# Os03g0174100, Os03g0174100 protein, Oryza sativa

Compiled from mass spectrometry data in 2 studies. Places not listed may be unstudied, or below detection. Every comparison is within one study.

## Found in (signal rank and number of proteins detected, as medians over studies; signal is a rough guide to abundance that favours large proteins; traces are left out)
* seedling  #2300 of 4200 (1 study)
* leaf  #3400 of 7800 (1 study)
* seed  #4100 of 6000 (1 study)

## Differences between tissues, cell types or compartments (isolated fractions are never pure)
* seed vs leaf [Oryza sativa]: 1.7x lower (n=3)